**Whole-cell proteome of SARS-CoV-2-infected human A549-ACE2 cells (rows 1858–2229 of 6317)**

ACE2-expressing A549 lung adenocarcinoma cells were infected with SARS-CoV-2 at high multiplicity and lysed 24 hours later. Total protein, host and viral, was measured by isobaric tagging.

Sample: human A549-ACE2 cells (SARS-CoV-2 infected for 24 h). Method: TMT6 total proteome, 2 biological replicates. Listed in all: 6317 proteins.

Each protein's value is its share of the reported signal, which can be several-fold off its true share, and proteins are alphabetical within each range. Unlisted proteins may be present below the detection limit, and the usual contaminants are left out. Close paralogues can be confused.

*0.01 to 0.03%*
Acetoacetyl-CoA synthetase (AACS); Actin-binding LIM protein 1 (ABLIM1); Active breakpoint cluster region-related protein (ABR); Arf-GAP with coiled-coil, ANK repeat and PH domain-containing protein 2 (ACAP2); Angiotensin-converting enzyme 2 (ACE2); Acyl-coenzyme A thioesterase 9, mitochondrial (ACOT9); Medium-chain acyl-CoA ligase ACSF2, mitochondrial (ACSF2); Disintegrin and metalloproteinase domain-containing protein 9 (ADAM9); Alpha-adducin (ADD1); Proteasomal ubiquitin receptor ADRM1 (ADRM1); Actin filament-associated protein 1 (AFAP1); Arf-GAP domain and FG repeat-containing protein 1 (AGFG1); Protein argonaute-2 (AGO2); Adenylate kinase 2, mitochondrial (AK2); A-kinase anchor protein 8-like (AKAP8L); AP-1 complex subunit beta-1 (AP1B1); ADP-ribosylation factor 3 (ARF3); Brefeldin A-inhibited guanine nucleotide-exchange protein 2 (ARFGEF2); Rho GTPase-activating protein 18 (ARHGAP18); Rho guanine nucleotide exchange factor 10 (ARHGEF10); Rho guanine nucleotide exchange factor 18 (ARHGEF18); AT-rich interactive domain-containing protein 4B (ARID4B); ADP-ribosylation factor-like protein 1 (ARL1); PRA1 family protein 3 (ARL6IP5); Actin-related protein 2/3 complex subunit 3 (ARPC3); Actin-related protein 2/3 complex subunit 5-like protein (ARPC5L).
Set1/Ash2 histone methyltransferase complex subunit ASH2 (ASH2L); Ubiquitin-like modifier-activating enzyme ATG7 (ATG7); Sodium/potassium-transporting ATPase subunit beta-1 (ATP1B1); V-type proton ATPase subunit H (ATP6V1H); Bromodomain adjacent to zinc finger domain protein 2A (BAZ2A); Basal cell adhesion molecule (BCAM); Baculoviral IAP repeat-containing protein 2 (BIRC2); Bleomycin hydrolase (BLMH); Golgi-resident adenosine 3',5'-bisphosphate 3'-phosphatase (BPNT2); BRO1 domain-containing protein BROX (BROX); TATA-binding protein-associated factor 172 (BTAF1); Transcription factor BTF3 homolog 4 (BTF3L4); Leydig cell tumor 10 kDa protein homolog (C19orf53); Carbonic anhydrase 12 (CA12); Calmodulin-1 (CALM1); Calmodulin-regulated spectrin-associated protein 2 (CAMSAP2); Calcium/calmodulin-dependent serine protein kinase (MAGUK family), isoform CRA_c (CASK); Caspase-8 (CASP8); Chromobox protein homolog 3 (CBX3); Coiled-coil and C2 domain-containing protein 1A (CC2D1A); Coiled-coil domain-containing protein 137 (CCDC137); Coiled-coil domain-containing protein 22 (CCDC22); Coiled-coil domain-containing protein 50 (CCDC50); Mitochondrial potassium channel (CCDC51); Thyroid transcription factor 1-associated protein 26 (CCDC59); Cell division cycle protein 23 homolog (CDC23).
Cell division cycle-associated protein 2 (CDCA2); Cyclin-dependent kinase 11B (CDK11B); Cyclin-dependent kinase 7 (CDK7); Centrosomal protein of 131 kDa (CEP131); Chromodomain-helicase-DNA-binding protein 1-like (CHD1L); Calmin (CLMN); Polyribonucleotide 5'-hydroxyl-kinase Clp1 (CLP1); Mitochondrial disaggregase (CLPB); Cap-specific mRNA (nucleoside-2'-O-)-methyltransferase 1 (CMTR1); Conserved oligomeric Golgi complex subunit 2 (COG2); Coilin (COIL); Procollagen galactosyltransferase 1 (COLGALT1); COMM domain-containing protein 4 (COMMD4); COP9 signalosome complex subunit 7b (COPS7B); Coatomer subunit zeta (COPZ1); Copine-1 (CPNE1); Adapter molecule crk (CRK); Cartilage-associated protein (CRTAP); Tyrosine-protein kinase CSK (CSK); Casein kinase II subunit alpha' (CSNK2A2); C-terminal-binding protein 2 (CTBP2); Cullin-4A (CUL4A); Copper homeostasis protein cutC homolog (CUTC); Coxsackievirus and adenovirus receptor (CXADR); Cytochrome b5 type B (CYB5B); Cytoplasmic FMR1-interacting protein 1 (CYFIP1).
Cytochrome P450 20A1 (CYP20A1); 1,25-dihydroxyvitamin D(3) 24-hydroxylase, mitochondrial (CYP24A1); Cytochrome P450 2S1 (CYP2S1); Death-associated protein kinase 1 (DAPK1); Dynactin subunit 3 (DCTN3); Probable ATP-dependent RNA helicase DDX10 (DDX10); ATP-dependent RNA helicase DDX19A (DDX19A); Probable ATP-dependent RNA helicase DDX47 (DDX47); Probable ATP-dependent RNA helicase DDX56 (DDX56); 7-dehydrocholesterol reductase (DHCR7); Pre-mRNA-splicing factor ATP-dependent RNA helicase PRP16 (DHX38); Putative ATP-dependent RNA helicase DHX57 (DHX57); Endoribonuclease Dicer (DICER1); Disks large homolog 1 (DLG1); Disks large homolog 5 (DLG5); Disks large-associated protein 4 (DLGAP4); Disks large-associated protein 5 (DLGAP5); DNA methyltransferase 1-associated protein 1 (DMAP1); DnaJ homolog subfamily A member 3, mitochondrial (DNAJA3); Aspartyl aminopeptidase (DNPEP); Developmentally-regulated GTP-binding protein 2 (DRG2); Elongation factor 1-alpha (EEF1A2); EH domain-containing protein 4 (EHD4); Translation initiation factor eIF2B subunit gamma (EIF2B3); Translation initiation factor eIF-2B subunit delta (EIF2B4); Eukaryotic translation initiation factor 3 subunit F (EIF3F).
ELMO domain-containing protein 2 (ELMOD2); ER membrane protein complex subunit 2 (EMC2); Endoplasmic reticulum membrane protein complex subunit 7 (EMC7); Echinoderm microtubule-associated protein-like 1 (EML1); Enolase-phosphatase E1 (ENOPH1); Endoplasmic reticulum aminopeptidase 1 (ERAP1); ERO1-like protein alpha (ERO1A); Exocyst complex component 2 (EXOC2); Exocyst complex component 4 (EXOC4); Exocyst complex component 5 (EXOC5); Exocyst complex component 7 (EXOC7); Exosome complex component RRP42 (EXOSC7); Exosome complex component RRP43 (EXOSC8); Protein FAM107B (FAM107B); Protein FAM114A2 (FAM114A2); F-BAR domain only protein 2 (FCHO2); Farnesyl pyrophosphate synthase (FDPS); Fermitin family homolog 1 (FERMT1); Alpha-ketoglutarate-dependent dioxygenase FTO (FTO); Ras GTPase-activating protein-binding protein 1 (G3BP1); Large ribosomal subunit protein mL64 (GADD45GIP1); N-acetylgalactosamine kinase (GALK2); Glutamate--cysteine ligase regulatory subunit (GCLM); Ganglioside-induced differentiation-associated protein 1 (GDAP1); GDP-L-fucose synthase (GFUS); Gamma-glutamyl hydrolase (GGH).
Growth hormone-inducible transmembrane protein (GHITM); PDZ domain-containing protein GIPC1 (GIPC1); Beta-galactosidase (GLB1); Glycine dehydrogenase (decarboxylating), mitochondrial (GLDC); Glutamate dehydrogenase 1, mitochondrial (GLUD1); Protein GOLM2 (GOLM2); Golgi SNAP receptor complex member 1 (GOSR1); G patch domain-containing protein 8 (GPATCH8); G-patch domain and KOW motifs-containing protein (GPKOW); Protein Aster-A (GRAMD1A); Growth factor receptor-bound protein 2 (GRB2); General transcription factor 3C polypeptide 4 (GTF3C4); Glycogen [starch] synthase, muscle (GYS1); Histone H1.4 (H1-4); Very-long-chain (3R)-3-hydroxyacyl-CoA dehydratase 3 (HACD3); Histone deacetylase 1 (HDAC1); 3-hydroxyisobutyrate dehydrogenase, mitochondrial (HIBADH); Hydroxymethylglutaryl-CoA lyase, mitochondrial (HMGCL); Hyaluronan mediated motility receptor (HMMR); 4-hydroxyphenylpyruvate dioxygenase (HPD); 3-hydroxyacyl-CoA dehydrogenase type-2 (HSD17B10); Estradiol 17-beta-dehydrogenase 11 (HSD17B11); Little elongation complex subunit 2 (ICE2); Intraflagellar transport protein 74 homolog (IFT74); Tyrosine-protein kinase receptor (IGF1R); Immortalization up-regulated protein (IMUP).
Integrator complex subunit 1 (INTS1); Iron-responsive element-binding protein 2 (IREB2); Interferon regulatory factor 2-binding protein 2 (IRF2BP2); Pre-mRNA-splicing factor ISY1 homolog (ISY1); Integrin alpha-2 (ITGA2); Intersectin-1 (ITSN1); Jupiter microtubule-associated homolog 2 (JPT2); Lysine-specific demethylase 2A (KDM2A); KIF-binding protein (KIFBP); Kinesin-like protein (KIFC3); Lysine-rich nucleolar protein 1 (KNOP1); Kinetochore-associated protein 1 (KNTC1); Laminin subunit alpha-5 (LAMA5); Ribosomal biogenesis protein LAS1L (LAS1L); Lysocardiolipin acyltransferase 1 (LCLAT1); LEM domain-containing protein 2 (LEMD2); Inner nuclear membrane protein Man1 (LEMD3); Galectin-1 (LGALS1); Leucyl-cystinyl aminopeptidase (LNPEP); Leucine-rich repeat-containing protein 40 (LRRC40); Leucine-rich repeat flightless-interacting protein 2 (LRRFIP2); U6 snRNA-associated Sm-like protein LSm2 (LSM2); Dual specificity mitogen-activated protein kinase kinase 2 (MAP2K2); Myristoylated alanine-rich C-kinase substrate (MARCKS); Membrane-bound acylglycerophosphatidylinositol O-acyltransferase MBOAT7 (MBOAT7); Mini-chromosome maintenance complex-binding protein (MCMBP).
Hepatocyte growth factor receptor (MET); Methionine aminopeptidase 1 (METAP1); RNA N(6)-adenosine-methyltransferase METTL16 (METTL16); Mitochondrial intermediate peptidase (MIPEP); DNA mismatch repair protein Mlh1 (MLH1); MMS19 nucleotide excision repair protein homolog (MMS19); Methylmalonyl-CoA mutase, mitochondrial (MMUT); Protein MON2 homolog (MON2); Motile sperm domain-containing protein 2 (MOSPD2); Methylthioribose-1-phosphate isomerase (MRI1); Large ribosomal subunit protein uL15m (MRPL15); Large ribosomal subunit protein bL17m (MRPL17); 39S ribosomal protein L22, mitochondrial (MRPL22); Large ribosomal subunit protein mL40 (MRPL40); Small ribosomal subunit protein bS1m (MRPS28); Small ribosomal subunit protein mS35 (MRPS35); 28S ribosomal protein S7, mitochondrial (MRPS7); Mitochondrial carrier homolog 2 (MTCH2); Mucin-5AC (MUC5AC); Myelin expression factor 2 (MYEF2); NAD kinase 2, mitochondrial (NADK2); NADH dehydrogenase [ubiquinone] 1 alpha subcomplex assembly factor 2 (NDUFAF2); Protein arginine methyltransferase NDUFAF7, mitochondrial (NDUFAF7); Complex I-SGDH (NDUFB5); NADH dehydrogenase [ubiquinone] iron-sulfur protein 4, mitochondrial (NDUFS4); NADH dehydrogenase [ubiquinone] flavoprotein 3, mitochondrial (NDUFV3).
E3 ubiquitin-protein ligase (NEDD4L); Serine/threonine-protein kinase Nek9 (NEK9); Negative elongation factor E (NELFE); N-myc-interactor (NMI); RNA-binding protein NOB1 (NOB1); Nucleolar protein 11 (NOL11); Nucleolar MIF4G domain-containing protein 1 (NOM1); Nitric oxide synthase-interacting protein (NOSIP); Epididymal secretory protein E1 (NPC2); Neuronal cell adhesion molecule (NRCAM); Coiled-coil domain-containing protein 55 (NSRP1); N-terminal Xaa-Pro-Lys N-methyltransferase 1 (NTMT1); NEDD8 ultimate buster 1 (NUB1); Nucleobindin-2 (NUCB2); Nuclear ubiquitous casein and cyclin-dependent kinase substrate 1 (NUCKS1); Cleavage and polyadenylation specificity factor subunit 5 (NUDT21); Protein numb homolog (NUMB); Nucleoporin Nup37 (NUP37); OCIA domain-containing protein 1 (OCIAD1); Protein odr-4 homolog (ODR4); Origin recognition complex subunit 2 (ORC2); tRNA N6-adenosine threonylcarbamoyltransferase (OSGEP); Ubiquitin thioesterase (OTUB1); Ubiquitin thioesterase otulin (OTULIN); Splicing factor U2AF 35 kDa subunit-like protein (P0DN76); Polyadenylate-binding protein 2 (PABPN1).
p21-activated protein kinase-interacting protein 1 (PAK1IP1); Serine/threonine-protein kinase PAK 4 (PAK4); Protein PALS1 (PALS1); PRKC apoptosis WT1 regulator protein (PAWR); Protein polybromo-1 (PBRM1); Pre-mRNA cleavage complex 2 protein Pcf11 (PCF11); Choline-phosphate cytidylyltransferase A (PCYT1A); Phosducin-like protein 3 (PDCL3); Phosphodiesterase (PDE4D); PDZ and LIM domain protein 1 (PDLIM1); PDZ and LIM domain protein 7 (PDLIM7); Protein pelota homolog (PELO); ATP-dependent 6-phosphofructokinase, liver type (PFKL); Glucose 1,6-bisphosphate synthase (PGM2L1); Pleckstrin homology-like domain family B member 2 (PHLDB2); 14 kDa phosphohistidine phosphatase (PHPT1); Peptidyl-prolyl cis-trans isomerase NIMA-interacting 4 (PIN4); Phosphatidylinositol 5-phosphate 4-kinase type-2 gamma (PIP4K2C); Phosphatidylinositol transfer protein alpha isoform (PITPNA); 1-phosphatidylinositol 4,5-bisphosphate phosphodiesterase gamma-1 (PLCG1); Procollagen-lysine,2-oxoglutarate 5-dioxygenase 1 (PLOD1); Mitochondrial-processing peptidase subunit beta (PMPCB); Phosphomevalonate kinase (PMVK); Pogo transposable element with ZNF domain (POGZ); DNA polymerase alpha subunit B (POLA2); DNA-directed RNA polymerases I and III subunit RPAC1 (POLR1C).
DNA-directed RNA polymerase, mitochondrial (POLRMT); Paraoxonase 2, isoform CRA_a (PON2); Liprin-beta-1 (PPFIBP1); Peptidyl-prolyl cis-trans isomerase G (PPIG); Protoporphyrinogen oxidase (PPOX); Serine/threonine-protein phosphatase (PPP1CA); Neurabin-2 (PPP1R9B); Peptidylprolyl isomerase domain and WD repeat-containing protein 1 (PPWD1); Protein regulator of cytokinesis 1 (PRC1); Proline-rich protein PRCC (PRCC); Protein kinase C alpha type (PRKCA); Proteasome subunit beta type-4 (PSMB4); Prostaglandin E synthase 3 (PTGES3); Tyrosine-protein phosphatase non-receptor type 2 (PTPN2); Tyrosine-protein phosphatase non-receptor type 6 (PTPN6); Pumilio homolog 1 (PUM1); tRNA pseudouridine synthase A (PUS1); Transcriptional regulator QRICH1 (QRICH1); Ras-related protein Rab-32 (RAB32); Ras-related protein Rab-5C (RAB5C); Ras-related C3 botulinum toxin substrate 1 (RAC1); Rac GTPase-activating protein 1 (RACGAP1); UV excision repair protein RAD23 homolog A (RAD23A); Ras-related protein Ral-A (RALA); Ribonucleoprotein PTB-binding 1 (RAVER1); Histone-binding protein RBBP7 (RBBP7).
RNA-binding protein 15 (RBM15); Probable RNA-binding protein 19 (RBM19); RNA-binding protein 47 (RBM47); Retinol dehydrogenase 13 (RDH13); Serine/threonine-protein kinase RIO1 (RIOK1); Regulator of microtubule dynamics protein 3 (RMDN3); Replication protein A 32 kDa subunit (RPA2); 60S ribosomal protein L29 (RPL29); Ribosomal protein uL30-like (RPL7L1); 40S ribosomal protein S14 (RPS14); Small ribosomal subunit protein uS10 (RPS20); Ras suppressor protein 1 (RSU1); Deoxynucleoside triphosphate triphosphohydrolase SAMHD1 (SAMHD1); Retinoid-inducible serine carboxypeptidase (SCPEP1); Secernin-1 (SCRN1); Protein SDA1 homolog (SDAD1); Serine dehydratase-like (SDSL); Protein SEC13 homolog (SEC13); Protein transport protein SEC23 (SEC23B); Translocation protein SEC62 (SEC62); Sentrin-specific protease 3 (SENP3); SH2 domain-containing protein 4A (SH2D4A); SH3 domain-binding glutamic acid-rich-like protein 3 (SH3BGRL3); S-phase kinase-associated protein 1 (SKP1); Solute carrier family 12 member 7 (SLC12A7); Sodium-coupled neutral amino acid transporter 1 (SLC38A1).
Synaptosomal-associated protein 29 (SNAP29); Putative small nuclear ribonucleoprotein G-like protein 15 (SNRPGP15); Superoxide dismutase [Mn], mitochondrial (SOD2); Sperm-associated antigen 1 (SPAG1); Vesicle-fusing ATPase (SPATA5); Signal peptidase complex subunit 3 (SPCS3); Msx2-interacting protein (SPEN); Protein SPT2 homolog (SPTY2D1); Splicing regulatory glutamine/lysine-rich protein 1 (SREK1); Spermidine synthase (SRM); SRSF protein kinase 1 (SRPK1); Serine/arginine-rich splicing factor 4 (SRSF4); Serine/threonine-protein kinase 24 (STK24); Striatin-3 (STRN3); Sulfotransferase 2B1 (SULT2B1); SUN domain-containing protein 1 (SUN1); Surfeit locus protein 6 (SURF6); Nesprin-1 (SYNE1); Serine/threonine-protein kinase TAO1 (TAOK1); Threonine--tRNA ligase, mitochondrial (TARS2); TBC1 domain family member 23 (TBC1D23); Transducin beta-like protein 3 (TBL3); Telomeric repeat-binding factor 2-interacting protein 1 (TERF2IP); Testis-expressed protein 264 (TEX264); Tuftelin-interacting protein 11 (TFIP11); Trans-Golgi network integral membrane protein 2 (TGOLN2).
52 kDa repressor of the inhibitor of the protein kinase (THAP12); THUMP domain-containing protein 1 (THUMPD1); TIP41-like protein (TIPRL); Target of Myb1 membrane trafficking protein (TOM1); Torsin-1A-interacting protein 2 (TOR1AIP2); Trafficking protein particle complex subunit 3 (TRAPPC3); E3 ubiquitin-protein ligase TRIM47 (TRIM47); Pachytene checkpoint protein 2 homolog (TRIP13); Pseudouridylate synthase TRUB1 (TRUB1); Tetratricopeptide repeat protein 27 (TTC27); Tubulin gamma-1 chain (TUBG1); Ubiquitin-associated protein 2 (UBAP2); Ubiquitin-associated and SH3 domain-containing protein B (UBASH3B); Putative E3 ubiquitin-protein ligase UBR7 (UBR7); BRCA1-A complex subunit RAP80 (UIMC1); Regulator of nonsense transcripts 2 (UPF2); Cytochrome b-c1 complex subunit 8 (UQCRQ); Harmonin (USH1C); Ubiquitin carboxyl-terminal hydrolase 36 (USP36); U3 small nucleolar RNA-associated protein 15 homolog (UTP15); Something about silencing protein 10 (UTP3); U3 small nucleolar RNA-associated protein 4 homolog (UTP4); Protein VAC14 homolog (VAC14); Vacuolar protein sorting-associated protein 29 (VPS29); VPS35 endosomal protein-sorting factor-like (VPS35L); Vacuolar protein sorting-associated protein 4A (VPS4A).
WD repeat-containing protein 26 (WDR26); WD repeat-containing protein 75 (WDR75); YTH domain-containing protein 1 (YTHDC1); Transcriptional repressor protein YY1 (YY1); Zinc finger CCHC domain-containing protein 8 (ZCCHC8); BUB3-interacting and GLEBS motif-containing protein ZNF207 (ZNF207); Zinc finger Ran-binding domain-containing protein 2 (ZRANB2); Centromere/kinetochore protein zw10 homolog (ZW10).